## Bos taurus SEC13 (Protein SEC13 homolog) [Q3ZCC9]

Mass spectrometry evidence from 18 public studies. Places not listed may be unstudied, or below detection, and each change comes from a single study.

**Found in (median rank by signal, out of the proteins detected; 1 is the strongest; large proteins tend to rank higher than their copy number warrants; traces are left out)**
- submandibular gland: no. 160 of 3100 (1 study)
- corpus luteum: no. 360 of 1700 (1 study)
- cumulus cells: no. 440 of 2100 (1 study)
- granulosa cells: no. 640 of 4100 (1 study)
- testis: no. 880 of 4400 (1 study)
- soft palate epithelial cells (Bos taurus with Foot-and-mouth disease virus): no. 810 of 2400 (1 study)
- rumen epithelium: no. 990 of 3000 (1 study)
- arcuate nucleus: no. 1200 of 4300 (1 study)
- anterior pituitary: no. 1200 of 3800 (1 study)
- endometrial epithelial cells: no. 790 of 1700 (1 study)
- blastocyst: no. 940 of 2200 (2 studies, 870 to 1000)
- embryo: no. 880 of 1700 (1 study)
- 8-12 cell embryo: no. 850 of 1600 (1 study)
- 4-6 cell embryo: no. 900 of 1600 (1 study)
- MDBK cells: no. 1300 of 3100 (1 study)
- kidney: no. 1900 of 5200 (1 study)
- MDBK cells (Bos taurus with Caprine alphaherpesvirus 1): no. 1400 of 3100 (1 study)
- milk somatic cells: no. 1100 of 1500 (1 study)
- myoblasts: no. 2800 of 4800 (1 study)

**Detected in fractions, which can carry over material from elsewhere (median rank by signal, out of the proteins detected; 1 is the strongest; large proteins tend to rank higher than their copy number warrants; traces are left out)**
- endometrium, decellularized extracellular matrix: no. 410 of 1900 (1 study)
- oviduct, decellularized extracellular matrix: no. 530 of 2500 (1 study)

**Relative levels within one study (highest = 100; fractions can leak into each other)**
- endometrium decellularized extracellular matrix 100, oviduct decellularized extracellular matrix 74, ovarian medulla decellularized extracellular matrix 55, ovarian cortex decellularized extracellular matrix 48